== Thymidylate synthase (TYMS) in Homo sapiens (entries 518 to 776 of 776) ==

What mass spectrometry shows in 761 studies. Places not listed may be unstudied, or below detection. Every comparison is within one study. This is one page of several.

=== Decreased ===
  6 Gy irradiation (48 h) vs untreated, in PBRM1 knockout cells — human 1BR3-hTERT immortalized fibroblasts — 4.4× (n=2)
  dBET6-resistant vs parental — human A1847 ovarian cancer cells — 1.6× (n=4)
  auranofin vs untreated control — human A375 melanoma cells — 1.9× (n=3)
  tunicamycin vs untreated, in parental cells — human A375 melanoma cells — quantified only in parental untreated (n=3, technical repeats)
  6-thioguanine vs untreated, in parental cells — human A375 melanoma cells — quantified only in parental untreated (n=3, technical repeats)
  vemurafenib (24 h) vs untreated — human A375 melanoma cells — 3.9× (n=3)
  gefitinib (48 h) vs untreated, both with control siRNA — human A431 epidermoid carcinoma cells — 1.8× (n=3)
  gefitinib (48 h) vs untreated, both with BCL6 siRNA — human A431 epidermoid carcinoma cells — 2.4× (n=3)
  PR8 wild-type influenza A virus infection vs mock — human A549 cells — 2.4× (n=6)
  PR8 virus with NS1 F103/M106 infection vs mock — human A549 cells — 2.7× (n=6)
  NS1 G184R vs NS1 G184 virus (S103/I106 background) — human A549 cells — 1.9× (n=6)
  NS1 G184R vs NS1 G184 virus (F103/M106 background) — human A549 cells — 1.8× (n=6)
  RTCB knockout vs non-targeting control, both pre-treated with interferon alpha — human A549 lung adenocarcinoma cells pre-treated with interferon alpha — 2.4× (n=4)
  bleomycin (60 ug/mL, 72 h) vs DMSO control — human A549 lung adenocarcinoma cells — 1.5× (n=5)
  dexamethasone (1 µM, 48 h) vs untreated — human A549 lung adenocarcinoma cells — 6.1× (n=4)
  influenza A virus infection (18 h) vs mock — human A549 cells — 2.7× (n=3)
  cisplatin vs dimethylformamide vehicle — human A549 lung carcinoma cells — 1.9× (n=5)
  IFN-beta deltaS13 10x vs mock — human A549 lung epithelial cells carrying an ISG15-promoter Renilla reporter (AIR cells) — 1.5× (n=3)
  SARS-CoV-2 infection (24 h) vs mock — human A549-ACE2 cells — 1.6× (n=4)
  tubercidin vs DMSO, SARS-CoV infected — human A549-ACE2 cells — 1.6× (n=4)
  tubercidin vs DMSO, SARS-CoV-2 infected — human A549-ACE2 cells — 1.8× (n=4)
  MitoQ vs untreated — human BE(2)-C MYCN-amplified neuroblastoma cells — 2.5× (n=3)
  100 µM paraquat (24 h) vs untreated — primary human brain microvascular endothelial cells expanded in culture — 1.9× (n=3)
  prototypic OROV BeAn infection vs mock — brain organoids derived from human induced pluripotent stem cells — 2.5× (n=3)
  20 µM E2 vs untreated — human BT474 breast cancer cells — 3.3× (n=4)
  tazemetostat vs DMSO, wild-type HIV-1 infection — human CD4+ T cells infected in vitro with wild-type HIV-1 — 2.5× (n=6)
  TWS119 (7 µmol/L) vs DMSO — chronically stimulated human primary CD8+ T cells expanded in culture — 2.7× (n=3)
  doxycycline-induced EWSR1-FLI1 knockdown vs untreated — human CHLA-10 Ewing sarcoma cells with doxycycline-inducible EWSR1-FLI1 shRNA — 1.7× (n=3)
  3 µM Compound X (18 h) vs DMSO vehicle — primary human intrahepatic cholangiocytes grown in culture — 1.5× (n=3)
  cortical organoids (IDMA medium) vs undifferentiated iPSCs — 10-week cortical organoids differentiated from human induced pluripotent stem cells vs human induced pluripotent stem cells (UCLiOO017-A-1 line) — 17× (n=3)
  p62 knockdown vs control shRNA — cultured human cancer cells carrying mutant p53 R273H — 1.8× (n=2)
  p53 and p62 double knockdown vs control shRNA — cultured human cancer cells carrying mutant p53 R273H — 1.9× (n=2)
  covalent PIN1 inhibitor CL41 vs DMSO — cultured human cells — 1.9× (n=2)
  covalent PIN1 inhibitor CL71 vs DMSO — cultured human cells — 1.5× (n=2)
  Torin plus ATR inhibitor vs Torin alone — cultured human cells (FamC set) — 1.4× (n=4)
  Torin vs DMSO — cultured human cells (FamB set) — 1.4× (n=4)
  Torin plus ATR inhibitor vs Torin alone — cultured human cells (FamB set) — 1.7× (n=4)
  FBL knockdown vs scrambled control, 96 h — cultured human cells — 1.9× (n=3)
  STM METTL3 inhibitor vs DMSO — secreted proteins in conditioned medium of cultured human cells — 1.4× (n=4)
  STM METTL3 inhibitor vs DMSO — cultured human cells — 1.7× (n=4)
  LIN28B siRNA vs non-targeting control siRNA — human Daoy medulloblastoma cells — 2.1× (n=3)
  14 days of differentiation (PBS) vs undifferentiated — human neural stem cells differentiated in culture for 14 days vs human neural stem cells in culture — 2× (n=3)
  embryoid body differentiation vs undifferentiated stem cells — embryoid bodies differentiated from human HS980 embryonic stem cells vs human HS980 embryonic stem cells — 1.5× (n=3)
  polychromatophilic stage vs late basophilic stage — FACS-sorted erythroid cells from in vitro differentiation of human CD34+ hematopoietic stem and progenitor cells — 1.5× (n=4)
  orthochromatic stage vs polychromatophilic stage — FACS-sorted erythroid cells from in vitro differentiation of human CD34+ hematopoietic stem and progenitor cells — 4× (n=4)
  doxycycline-induced EWSR1-FLI1 knockdown vs untreated — human EW-22 Ewing sarcoma cells with doxycycline-inducible EWSR1-FLI1 shRNA — 1.8× (n=3)
  doxycycline-induced EWSR1-ERG knockdown vs untreated — human EW-3 Ewing sarcoma cells with doxycycline-inducible EWSR1-ERG shRNA — 2.8× (n=3)
  10 uM niclosamide vs DMSO — human foreskin fibroblasts (HFF) — 3.8× (n=3, technical repeats)
  5 µM FRB44 vs untreated — patient-derived GNS166 glioma stem cells cultured as adherent neural stem cell cultures — 2.1× (n=4)
  5 µM FRB56 vs untreated — patient-derived GNS166 glioma stem cells cultured as adherent neural stem cell cultures — 2.6× (n=4)
  YRDC knockdown vs control knockdown, both in high threonine medium — human GSC456 glioblastoma stem cells — 1.4× (n=4)
  gefitinib-resistant HCC827/GR vs parental HCC827 — human HCC827 lung adenocarcinoma cells — 2.9× (n=3)
  TGFB1 (10 ng/mL, 48 h) vs untreated — human HCCLM3 hepatocellular carcinoma cells — 2.9× (n=3)
  miR-195-5p mimic vs negative control mimic — human HCT116 colorectal cancer cells — 3.3× (n=3)
  miR-497-5p mimic vs negative control mimic — human HCT116 colorectal cancer cells — 3.6× (n=3)
  40 µM berberine vs DMSO control — human HCT116 colon cancer cells — 2.3× (n=3, technical repeats)
  CB039 (24 h) vs DMSO — human HCT-116 colon cancer cells — 1.6× (n=4)
  auxin-induced UPF1 depletion (24 h) vs DMSO — human HCT116 cells with auxin-inducible degron-tagged UPF1 — 2.2× (n=4)
  indisulam (24 h) vs DMSO — human HCT116 cells — 2× (n=6)
  CSC-enriched spheroids in serum-free 3D culture vs adherent parental cells in serum-containing medium — human HCT116 colorectal cancer cells — quantified only in parental adherent (n=3)
  MRPS27 knockout vs wild type — human HEK293 cells — 2.1× (n=4)
  MRPS31 knockout vs wild type — human HEK293 cells — 2.2× (n=4)
  BI03058451 (1 µM, 24 h) vs DMSO — human HEK293 cells — 3× (n=3)
  cycloheximide (100 µg/ml, 24 h) vs DMSO — human HEK293 cells — 3× (n=3)
  CC-885 (1 µM, 24 h) vs DMSO — human HEK293 cells — 2.9× (n=3)
  doxycycline-induced SPG7 E409Q vs uninduced (DMSO) — human HEK cells with inducible His-tagged SPG7 — 1.6× (n=5)
  chronic heat stress 39 °C for 1 day vs 37 °C, Hsp90α knockout — human HEK293T cells — 3.8× (n=3)
  chronic heat stress 39 °C for 1 day vs 37 °C, Hsp90β knockout — human HEK293T cells — 3.5× (n=3)
  chronic heat stress 39 °C for 4 days vs 37 °C, Hsp90β knockout — human HEK293T cells — 1.9× (n=3)
  cPDS vs untreated — human HEK293T cells — 1.5× (n=5)
  DMAC1 knockout vs wild type — human HEK293T cells — 1.6× (n=3)
  14 days on 3D PDMS scaffolds vs day 0 — CD34-positive hematopoietic stem cells from mobilized peripheral blood of healthy donors, expanded in vitro — 2.2× (n=4)
  diclofenac plus interleukin-6 vs interleukin-6 alone — human HepG2 hepatoma cells — 1.8× (n=3)
  diclofenac vs DMSO vehicle — human HepG2 hepatoma cells — 2× (n=3)
  simvastatin (25 µM, 48 h) vs vehicle control — human HepG2 cells — quantified only in control (n=3, technical repeats)
  MVA infection with cytosine arabinoside (18 h) vs mock-infected — human HFFF-TERT telomerase-immortalised foreskin fibroblasts — 1.7× (n=2)
  HK83 Δhcp vs wild-type HK83, both with A. actinomycetemcomitans JP2 — immortalized human gingival keratinocyte HGEK-16 cells — 2.1× (n=6)
  HK83 Δtle5 Δglh vs wild-type HK83, both with A. actinomycetemcomitans JP2 — immortalized human gingival keratinocyte HGEK-16 cells — 2.6× (n=6)
  venetoclax-azacitidine resistant subline vs parental — human HL-60 acute myeloid leukemia cells — 2.1× (n=4)
  sodium butyrate (0.5 mM, 5 days) vs undifferentiated — human HL-60 clone 15 cells — 2.6× (n=4)
  sodium butyrate plus IL-5 (5 days) vs undifferentiated — human HL-60 clone 15 cells — 2.3× (n=4)
  narciclasine (24 h) vs DMSO — human HMC3 microglial cells — 2.2× (n=3)
  Torin2 (24 h) vs DMSO — human HMC3 microglial cells — 2.9× (n=3)
  miR-940 overexpression vs control pre-miR transfection — human HT-1080 fibrosarcoma cells — 21× (n=4)
  RSL3 vs vehicle (DMSO) — human HT-1080 fibrosarcoma cells — 2.3× (n=3)
  PSTK knockout vs wild type, both treated with BSO — human HT-1080 cells — 1.6× (n=5)
  PHD2 and GSTP1 double knockout vs control — human HT29 colorectal cancer cells — 4.9× (n=3)
  ionizing radiation-induced senescence vs proliferating cells — human hTERT RPE-1 retinal pigment epithelial cells — 5.9× (n=4)
  SARS-CoV infection (24 h) vs mock — human Huh7 hepatoma cells — 1.4× (n=3)
  10 µM DUBTAC A1 (48 h) vs DMSO — human Huh7 cells — 1.9× (n=3)
  10 mM FAC with copper vs untreated — human Huh7 hepatoma cells — 1.6× (n=4)
  Zika virus infection vs mock, in empty-vector control cells — human Huh7.5 hepatoma cells transduced with lentivirus — 9.6× (n=4)
  dengue virus 2 infection vs mock, in empty-vector control cells — human Huh7.5 hepatoma cells transduced with lentivirus — 7.1× (n=5)
  replicative senescent vs proliferative — NP-40-insoluble fraction of human IMR90 lung fibroblasts — 1.8× (n=4)
  replicative senescent vs proliferative, both ATP-supplemented — NP-40-insoluble fraction of human IMR90 lung fibroblasts — 2.4× (n=4)
  replicative senescent vs proliferative — NP-40-soluble fraction of human IMR90 lung fibroblasts — 3.4× (n=4)
  replicative senescent vs proliferative, both ATP-supplemented — NP-40-soluble fraction of human IMR90 lung fibroblasts — 3.4× (n=4)
  replicative senescent vs proliferative — total lysate of human IMR90 lung fibroblasts — 3.4× (n=4)
  Inflachromene (5 days) vs untreated — proliferative early-passage human IMR90 lung fibroblasts — 16× (n=3)
  serum starvation (0.01% FBS, 1 day) vs complete medium — proliferative early-passage human IMR90 lung fibroblasts — 9.8× (n=3)
  replicative senescence vs proliferative cells — human IMR90 lung fibroblasts — 2.2× (n=4)
  replicative senescence vs proliferative — human IMR90 lung fibroblasts — 1.8× (n=4)
  replicative senescence vs proliferative, both treated with 8 uM Bortezomib for 4 h — human IMR90 lung fibroblasts — 1.6× (n=4)
  induced hepatocytes vs iPSCs, both control — induced hepatocytes differentiated from human iPSCs in culture vs human induced pluripotent stem cells — quantified only in iPSC control (n=5)
  Ngn2-induced neurons (18 days) vs hiPSCs — human hiPSC-derived Ngn2-induced neurons vs human hiPSCs — 1.9× (n=2)
  day 1 vs day 0 of neuronal differentiation — H9 human embryonic stem cells differentiating into induced neurons by NGN2 induction — 1.4× (n=2)
  day 40 neurons vs undifferentiated iPSCs — human iPSC-derived NGN2-induced glial-free excitatory neurons (igNeurons) differentiated from iPSCs — quantified only in iPSC day 0 (n=3)
  day 7 of neuronal induction vs undifferentiated iPSCs — human iPSC-derived cells carrying doxycycline-inducible NGN2, cultured feeder-free — quantified only in iPSC (n=3)
  day 14 of neuronal induction vs undifferentiated iPSCs — human iPSC-derived cells carrying doxycycline-inducible NGN2, cultured feeder-free — 4.6× (n=3)
  day 17 of differentiation vs day 0 — human induced pluripotent stem cells differentiated into keratinocytes in culture — 4.8× (n=5)
  day 7 of neuronal differentiation vs undifferentiated iPSCs — human KOLF2.1J iPSCs differentiated into neurons in culture — 8.9× (n=5)
  day 10 of neuronal differentiation vs undifferentiated iPSCs — human KOLF2.1J iPSCs differentiated into neurons in culture — 12× (n=5)
  day 14 of neuronal differentiation vs undifferentiated iPSCs — human KOLF2.1J iPSCs differentiated into neurons in culture — 14× (n=5)
  day 21 of neuronal differentiation vs undifferentiated iPSCs — human KOLF2.1J iPSCs differentiated into neurons in culture — 5.2× (n=5)
  day 28 of neuronal differentiation vs undifferentiated iPSCs — human KOLF2.1J iPSCs differentiated into neurons in culture — 5.6× (n=5)
  day 4 of differentiation vs day 0 iPSCs — human Ff-I01 iPSCs differentiated into hepatocyte-like cells in 2D culture — 5.1× (n=2)
  day 7 of differentiation vs day 0 iPSCs — human Ff-I01 iPSCs differentiated into hepatocyte-like cells in 2D culture — 5.4× (n=3)
  day 9 of differentiation vs day 0 iPSCs — human Ff-I01 iPSCs differentiated into hepatocyte-like cells in 2D culture — 6.6× (n=3)
  day 11 of differentiation vs day 0 iPSCs — human Ff-I01 iPSCs differentiated into hepatocyte-like cells in 2D culture — 13× (n=3); this study has 3 more such comparisons
  apical-out suspension culture vs Matrigel culture, both in differentiation medium for 6 days — human jejunal enteroids derived from adult stem cells — quantified only in Matrigel enteroids (n=4)
  CTL019 CAR-T cells (3 days) vs no CAR-T cells, non-targeting control — human JeKo-1 mantle cell lymphoma cells with CRISPR activation — 5.3× (n=3)
  erdafitinib-resistant vs parental — human JMSU1 bladder cancer cells — 1.9× (n=3)
  pitavastatin (24 h) vs DMSO, in BRAF-inhibitor resistant cells — human K029A melanoma cells — 1.6× (n=3)
  pitavastatin (24 h) vs DMSO, in LacZ-expressing cells — chronically BRAF-inhibitor adapted human K029A melanoma cells — 1.4× (n=3)
  PMA vs untreated, in SNORD127-inactivated cells — human K562 cells with SNORD127 gene inactivated — 2.5× (n=3)
  PMA vs untreated, in SNORD98-inactivated cells — human K562 cells with SNORD98 gene inactivated — 2.2× (n=4)
  PMA vs untreated, in SNORD91A-inactivated cells — human K562 cells with SNORD91A gene inactivated — 2.6× (n=4)
  imatinib vs untreated in K562 — human K562 chronic myeloid leukemia cells and their imatinib-resistant derivative ImR — 1.5× (n=4)
  hypoxia (1% O2, 48 h) vs normoxia at day 20 — iPSC-derived kidney organoids at day 20 of differentiation — 1.6× (n=4)
  differentiation day 1 (24 h) vs proliferating myoblasts (day -1) — immortalized human KM155C25 skeletal muscle satellite cells — 3× (n=3)
  differentiation day 2 (48 h) vs proliferating myoblasts (day -1) — immortalized human KM155C25 skeletal muscle satellite cells — 3.8× (n=3)
  differentiation day 3 (72 h) vs proliferating myoblasts (day -1) — immortalized human KM155C25 skeletal muscle satellite cells — 4.2× (n=3)
  differentiation day 4 (96 h) vs proliferating myoblasts (day -1) — immortalized human KM155C25 skeletal muscle satellite cells — 4× (n=3)
  10 nM R1881 vs ethanol vehicle — human LNCaP cells grown in charcoal-stripped serum medium — 9.1× (n=3)
  compound T (48 h) vs DMSO — human LNCaP cells — 9.3× (n=3)
  day 15 of differentiation vs day 0, wild type — human LUHMES cells differentiated towards neurons in culture — 8.8× (n=3)
  TGF-β1 (10 days) vs untreated — human MCF10A cells — 1.8× (n=2)
  coculture with M1B26 cells (bulk red cells) vs MCF10A cells alone — FACS-sorted red-labelled human MCF10A breast epithelial cells — 4.8× (n=5)
  STARD7 shRNA knockdown vs control shRNA — human MCF7 breast cancer cells — quantified only in control (n=3)
  tamoxifen-resistant (TAMR) vs parental, both serum-starved and unstimulated — human MCF7 breast cancer cells — 3.2× (n=3)
  tamoxifen-resistant (TAMR) cells with 4-hydroxytamoxifen vs parental cells in normal medium — human MCF7 breast cancer cells — 2.3× (n=3)
  IFNγ (250 U/ml, 48 h) vs untreated — human MD55A3 melanoma cells — 6.5× (n=2)
  CD44 siRNA knockdown vs control — human MDA-MB-231 breast cancer cells — 1.4× (n=3)
  palbociclib (7 days) vs DMSO, in serum-containing medium — human MDA-MB-231 breast cancer cells — 5.1× (n=2)
  palbociclib (7 days) vs DMSO, serum-free medium for the last 24 h — human MDA-MB-231 breast cancer cells — 4.2× (n=3)
  palbociclib (7 days) vs DMSO — serum-free culture medium of human MDA-MB-231 breast cancer cells — 3.9× (n=3)
  WEHI-092 (10 µM, 24 h) vs DMSO — human MDA-MB-231 breast cancer cells — 1.6× (n=5)
  WEHI-092 (10 µM, 24 h) vs DMSO — human MDA-MB-231 breast cancer cells — 1.9× (n=4)
  WEHI-092 (24 h) vs DMSO — human MDA-MB-231 breast cancer cells — 1.6× (n=5)
  radioresistant vs parental (radiosensitive) — human MDA-MB-231 triple-negative breast cancer cells — 1.6× (n=3)
  doxycycline-induced CTTN knockdown vs uninduced — Mel-167 circulating melanoma tumor cell line with doxycycline-inducible CTTN shRNA — 4.7× (n=3)
  day 2 vs day 0 of adipogenic induction, no inhibitor — human mesenchymal stem cells during induced adipogenic differentiation — 2.2× (n=3)
  doxycycline-induced EWSR1-FLI1 knockdown vs untreated — human MHH-ES-1 Ewing sarcoma cells with doxycycline-inducible EWSR1-FLI1 shRNA — 4.9× (n=3)
  JPH203 vs untreated — human MIA PaCa-2 pancreatic cancer cells — 1.9× (n=3)
  palbociclib (24 h) vs DMSO — human MM.1S multiple myeloma cells — 2.8× (n=2)
  YKL-06-102 (24 h) vs DMSO — human MM.1S multiple myeloma cells — 2.4× (n=2)
  dexamethasone vs solvent control — human MM1.S multiple myeloma cells — 1.8× (n=4)
  dexamethasone plus spironolactone 10 µM vs solvent control — human MM1.S multiple myeloma cells — 2.1× (n=4)
  E14 (1 µM, 18 h) vs DMSO — human MM.1S multiple myeloma cells — 4.2× (n=4)
  PMA (96 h) vs untreated — human MO3.13 oligodendroglial cell line — 1.8× (n=3)
  100 nM crenolanib vs DMSO control — human MOLM-14 acute myeloid leukemia cells — 2.6× (n=3)
  crenolanib plus HPI-1 combination vs DMSO control — human MOLM-14 acute myeloid leukemia cells — 3.7× (n=3)
  100 nM crenolanib vs DMSO control — extracellular vesicles secreted by human MOLM-14 acute myeloid leukemia cells — 2.5× (n=3)
  10 nM crenolanib plus 50 nM HPI-1 vs DMSO control — extracellular vesicles secreted by human MOLM-14 acute myeloid leukemia cells — 2.2× (n=3)
  Flex glyphosate formulation (24 h) vs water — human MUTZ-3-derived dendritic-like cells — 4.9× (n=3)
  ALKAL2 with lorlatinib vs ALKAL2 alone, 24 h — human NB1 neuroblastoma cells — 2.4× (n=2)
  IFN-γ (48 h) vs no IFN-γ, both with negative control siRNA — human NCI-H1944 lung adenocarcinoma cells — 2× (n=3)
  IFN-γ (24 h) vs no IFN-γ, both with PTP4A1 siRNA — human NCI-H1944 lung adenocarcinoma cells — 1.6× (n=3)
  IFN-γ (48 h) vs no IFN-γ, both with PTP4A1 siRNA — human NCI-H1944 lung adenocarcinoma cells — 3.1× (n=3)
  compound T (48 h) vs DMSO — human NCI-H660 cells — 2.2× (n=3)
  radioresistant OE33R vs parental radiosensitive OE33P — human OE33 oesophageal adenocarcinoma cells — 1.6× (n=4)
  doxycycline-induced CDS2 knockout vs DMSO vehicle — human OMM2.5 uveal melanoma cells expressing Cas9 with a doxycycline-inducible CDS2 sgRNA — 3.1× (n=3)
  RMC-7977 (24 h) vs DMSO — human PANC-1 pancreatic cancer cells — 1.7× (n=3)
  RMC-7977 (168 h) vs DMSO — human PANC-1 pancreatic cancer cells — 2× (n=3)
  sotorasib (3 days) vs DMSO — human pancreatic ductal adenocarcinoma cells — 1.8× (n=3)
  sotorasib (5 days) vs DMSO — human pancreatic ductal adenocarcinoma cells — 1.9× (n=3)
  day 59 duct-like organoids vs day 13 pancreatic progenitors — pancreatic cells differentiated in vitro from human embryonic stem cell line HUES8 — 1.7× (n=3)
  5 uM brequinar (24 h) vs DMSO — human PaTu-8902 pancreatic cancer cells — 1.9× (n=3)
  500 nM brequinar (7 days) vs DMSO — human PaTu-8902 pancreatic cancer cells — 3.7× (n=3)
  5 uM brequinar (7 days) vs DMSO — human PaTu-8902 pancreatic cancer cells — 5.4× (n=3)
  500 nM brequinar (24 h) vs DMSO — human PaTu-8988T pancreatic cancer cells — 1.4× (n=3)
  5 uM brequinar (24 h) vs DMSO — human PaTu-8988T pancreatic cancer cells — 1.6× (n=3)
  compound T (48 h) vs DMSO — human PC3 cells — 10× (n=3)
  β-boswellic acid (50 µM, 48 h) vs untreated — human PC-3 prostate cancer cells — quantified only in control (n=3)
  doxycycline-induced EWSR1-FLI1 knockdown vs untreated — human RD-ES Ewing sarcoma cells with doxycycline-inducible EWSR1-FLI1 shRNA — 4× (n=3)
  day 3 vs day 0 of neuronal induction, 2D culture — human ReNcell neural stem cells differentiated into neurons — 3× (n=2)
  day 8 vs day 0 of neuronal induction, 2D culture — human ReNcell neural stem cells differentiated into neurons — 3.2× (n=2)
  day 18 vs day 0 of neuronal induction, 2D culture — human ReNcell neural stem cells differentiated into neurons — 3.1× (n=2)
  miR-195-5p mimic vs negative control mimic — human RKO colorectal cancer cells — 1.7× (n=3)
  miR-497-5p mimic vs negative control mimic — human RKO colorectal cancer cells — 2.8× (n=3)
  CTCF degradation by IAA (48 h) vs untreated — human SEM B-cell acute lymphoblastic leukemia cells carrying an auxin-inducible degron on CTCF — 1.4× (n=3)
  retinoic acid (7 days) vs vehicle — human SH-SY5Y neuroblastoma cells — quantified only in vehicle 7 d (n=3)
  differentiated vs undifferentiated, wild type — human SH-SY5Y neuroblastoma cells — 1.7× (n=3)
  FT671 vs DMSO, undifferentiated — human SH-SY5Y neuroblastoma cells — 1.6× (n=3)
  retinoic acid in 10% FBS for 6 days vs undifferentiated — human SH-SY5Y neuroblastoma cells — 2.9× (n=3)
  retinoic acid then retinoic acid plus TPA in 10% FBS for 6 days vs undifferentiated — human SH-SY5Y neuroblastoma cells — 5.7× (n=3)
  retinoic acid in 3% FBS for 6 days vs undifferentiated — human SH-SY5Y neuroblastoma cells — 1.6× (n=3)
  retinoic acid then retinoic acid plus TPA in 3% FBS for 6 days vs undifferentiated — human SH-SY5Y neuroblastoma cells — 2.6× (n=3)
  differentiation for 10 days vs undifferentiated, wild type — human SH-SY5Y neuroblastoma cells — 24× (n=3)
  3D culture vs 2D culture — human SK-HEP-1 hepatocellular carcinoma cells — 1.7× (n=4)
  CDS2 knockout vs control sgRNA — human SK-MEL-2 melanoma cells — 1.9× (n=4)
  KSR1 knockout vs parental — human SK-MEL-239 BRAF V600E melanoma cells — 2.2× (n=3)
  FB23-2 (8 µM, 24 h) vs DMSO — patient-derived SU-DIPGXIII diffuse midline glioma cells — quantified only in DMSO control (n=3)
  MZ1-resistant vs parental — human SUM159 breast cancer cells — 1.6× (n=4)
  hypoxia vs normoxia, both at pH 7.4 — human SW1222 colorectal cancer cells — 1.8× (n=3)
  hypoxia vs normoxia, both at pH 6.4 — human SW1222 colorectal cancer cells — 4.5× (n=3)
  acidic pH 6.4 vs pH 7.4, both in hypoxia — human SW1222 colorectal cancer cells — 2.7× (n=3)
  miR-497-5p mimic vs negative control mimic — human SW480 colorectal cancer cells — 2× (n=3)
  SW620 vs SW480 cells — human SW620 colorectal adenocarcinoma cells vs human SW480 colorectal adenocarcinoma cells — 2.2× (n=3)
  Pladienolide B (1.5 nM, 48 h) vs untreated — human SW620 colorectal adenocarcinoma cells — 1.5× (n=3)
  day 60 vs day 40 — intact dorsal forebrain-enriched telencephalic organoids grown from human H9 embryonic stem cells — 1.6× (n=3)
  20 nm ammonium gold nanoparticles (15 µg/mL, 24 h) vs untreated — undifferentiated human THP-1 monocytic cells — 6.9× (n=3)
  Semliki Forest virus infection vs mock — human THP-1 cells — 1.6× (n=4)
  40 nM bis-HTE-dd-cGAMP for 18 h vs untreated — human THP-1 monocytic cells — 1.6× (n=4)
  PMA-differentiated M0 macrophages vs undifferentiated THP-1 monocytes — PMA-differentiated human THP-1 macrophages vs human THP-1 cells — quantified only in THP-1 monocytes (n=3)
  chloroquine vs untreated — small extracellular vesicles from human triple-negative breast cancer cells — 1.4× (n=3)
  chloroquine vs untreated, both in MAP1LC3B knockout — small extracellular vesicles from human triple-negative breast cancer cells — 1.4× (n=2)
  DON vs untreated — human U1 promonocytic cells latently infected with HIV-1 — 1.5× (n=3)
  DON plus prostratin vs untreated — human U1 promonocytic cells latently infected with HIV-1 — 1.5× (n=3)
  CPSF6 knockdown vs non-silencing control, both at 37 °C — human U-2 OS osteosarcoma cells — 1.7× (n=4)
  CPSF6 knockdown vs non-silencing control, both at 39 °C — human U-2 OS osteosarcoma cells — 2.4× (n=4)
  39 °C vs 37 °C in CPSF6 knockdown cells — human U-2 OS osteosarcoma cells — 1.6× (n=4)
  prostratin vs untreated — human U937 promonocytic cells — 1.5× (n=3)
  DON plus prostratin vs untreated — human U937 promonocytic cells — 1.3× (n=3)
  1 mM glyoxal (48 h) vs untreated — primary human umbilical vein endothelial cells (HUVEC) — 2.9× (n=4)
  1 mM glyoxal (48 h) vs untreated — primary human umbilical vein endothelial cells (HUVEC) cultured in vitro — 2.4× (n=4)
  TBXT-inhibiting DARPin D4 vs control DARPin E3_5, both with IGFBP3 knockout — human UM-Chor1 chordoma cells expressing Cas9 — 2.3× (n=3)
  100 mM ethanol for 48 h vs untreated — human VL-17A cells (HepG2 derivative overexpressing alcohol dehydrogenase and CYP2E1) — 2.1× (n=5)
  aging vs control — human WI-38 fibroblast cells — 20×

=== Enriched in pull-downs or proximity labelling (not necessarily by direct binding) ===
  ATP5A pull-down vs mitochondrial-targeted control, empty vector, DMSO — streptavidin pull-downs of mitochondrial fractions from human cultured cells expressing TurboID (BF) fusions — quantified only in ATP5A empty DMSO (n=3)
  PIH1D1 BioID vs EGFP BioID, with FBS — streptavidin pull-downs of BioID-labelled proteins from human Flp-In T-REx 293 cells — 2.2× (n=3)
  RPAP3 BioID vs EGFP BioID, with FBS — streptavidin pull-downs of BioID-labelled proteins from human Flp-In T-REx 293 cells — 2.6× (n=3)
  PSMA4-miniTurbo pull-down vs miniTurbo-only control pull-down, both untreated — streptavidin pull-downs of biotinylated proteins from human HEK293 (Flp-In T-REx) cells expressing PSMA4-miniTurbo vs streptavidin pull-downs of biotinylated proteins from human HEK293 (Flp-In T-REx) cells expressing miniTurbo alone — 4.4× (n=4)
  GlcNAz labeling vs no GlcNAz — GlcNAz click-chemistry pull-downs from human HEK293T cells — 12× (n=3)
  anti-SSBP1 antibody vs control IgG — antibody-guided proximity-labeling pull-downs from human HEK293T cells — quantified only in SSBP1 antibody (n=3)
  anti-TOMM20 antibody vs control IgG — antibody-guided proximity-labeling pull-downs from human HEK293T cells — 7.4× (n=3)
  NUDT5-3xFlag pull-down vs untagged control pull-down — anti-FLAG pull-downs from human HEK293T cells — 6.7× (n=3, technical repeats)
  NUDT5 Y74F-3xFlag pull-down vs untagged control pull-down — anti-FLAG pull-downs from human HEK293T cells — 9.7× (n=3, technical repeats)
  G3BP1-APEX vs NES-APEX pull-down, both with DMSO and arsenate stress — streptavidin pull-downs of APEX-biotinylated proteins from tetracycline-induced human U2OS cells under sodium arsenate stress — 4.6× (n=3)
  G3BP1-APEX vs NES-APEX pull-down, both with QUMA-1 and arsenate stress — streptavidin pull-downs of APEX-biotinylated proteins from tetracycline-induced human U2OS cells under sodium arsenate stress — 4.7× (n=4)
  GFP-VPS4a pull-down vs GFP control pull-down — anti-GFP pull-downs from human U2OS cells — quantified only in VPS4a bait (n=3)

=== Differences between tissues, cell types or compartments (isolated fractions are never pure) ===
  nucleus vs cytoplasm in mock-infected cells — Homo sapiens cultured cells — 13× lower (n=4)
  immortalized HCMEC/D3 cells vs primary HBMVEC — Homo sapiens — 1.7× lower (n=3)
  nuclear fraction vs cytoplasmic fraction — Homo sapiens HEK293F cells — 3.9× lower (n=4)
  microsomes vs cell lysate — human HEK293T cells expressing cleavable epitope-tagged REEP5 — 1.3× lower (n=3)
  microsomes vs cell lysate — human HEK293T cells expressing cleavable epitope-tagged SEC61b — 1.4× lower (n=3)
  HepG2 cells vs PH5CH hepatocytes — Homo sapiens — 6.7× lower (n=3)
  hiPS cells vs HEK293 cells, both carrying inducible KRAB-dCas9 — Homo sapiens — 2.5× lower (n=3)
  KURAMOCHI vs CAOV3 cells — Homo sapiens — 4.6× lower (n=6)
  MCF-7 vs HEK293 cells — Homo sapiens — 15× lower (n=3)
  nucleus vs whole cell input — human neural stem cells — 3.2× lower (n=4)
  nucleus vs cytosol — human neural stem cells — 4.2× lower (n=4)
  hSYN1::dTomato+ neurons vs SOX2::EGFP+ progenitors at day 40 — Homo sapiens — 2.5× lower (n=3)
  hSYN1::dTomato+ neurons vs SOX2::EGFP+ progenitors at day 60 — Homo sapiens — 2.1× lower (n=3)
  hSYN1::dTomato+ neurons vs SOX2::EGFP+ progenitors at day 90 — Homo sapiens — 2.3× lower (n=3)
  hSYN1::dTomato+ neurons vs SOX2::EGFP+ progenitors at day 120 — Homo sapiens — 2.5× lower (n=3)
  PC3 vs 22RV1 cells, both vehicle controls in full medium — Homo sapiens — 2× higher (n=2)

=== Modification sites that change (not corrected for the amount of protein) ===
  K169 ubiquitination (GlyGly-Lys) (P04818): SARS-CoV-2 infection (24 h) vs mock — human A549-ACE2 cells — 2.9× higher (n=4)
  K77 acetylation (P04818): HDAC3 knockout with catalytically inactive HDAC3 vs wild type — human HAP1 cells — 1.3× lower (n=3)